# Uncharacterized protein CG4951 (CG4951) in Drosophila melanogaster

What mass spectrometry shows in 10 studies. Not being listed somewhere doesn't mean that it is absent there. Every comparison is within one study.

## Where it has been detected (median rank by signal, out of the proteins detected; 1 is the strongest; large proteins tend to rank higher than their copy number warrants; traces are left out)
- whole body  rank 2500 of 5100 (2 studies, 930 to 4000)
- prepupa  rank 3100 of 6900 (1 study)
- head  rank 3100 of 5800 (2 studies, 2600 to 3600)

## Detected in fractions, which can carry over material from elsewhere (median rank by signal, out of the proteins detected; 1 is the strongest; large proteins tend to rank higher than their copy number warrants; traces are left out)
- embryo, nucleus  rank 500 of 3600 (1 study)
- Kc167 cells, nucleus  rank 650 of 3600 (1 study)

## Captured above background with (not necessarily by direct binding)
- DNA pull-downs of in vitro assembled chromatin from Drosophila melanogaster embryo extract incubated with adult head nuclear extract | meta-loop anchor L34_A39 DNA vs control DNA pull-down | 2.2× (n=3)
- DNA pull-downs of in vitro assembled chromatin from Drosophila melanogaster embryo extract incubated with adult head nuclear extract | meta-loop anchor L24_A28 DNA vs control DNA pull-down | 2.5× (n=3)
- anti-GFP pull-downs from ovaries of transgenic Drosophila melanogaster flies | Vasa-GFP pull-down vs GFP alone | quantified only in Vasa (n=3)
- anti-FLAG pull-downs from Drosophila melanogaster ovaries | H2A.Z-FlagHA pull-down vs control pull-down | quantified only in H2A.Z bait (n=3)

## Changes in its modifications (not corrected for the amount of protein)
- K290 SUMOylation (diGly remnant on lysine) (A1A708): ovaries of adult Drosophila melanogaster, Ni-affinity purified and K-GG enriched | 6xHis-SUMO-TR pull-down vs wild-type control pull-down | quantified only in His-SUMO (n=3)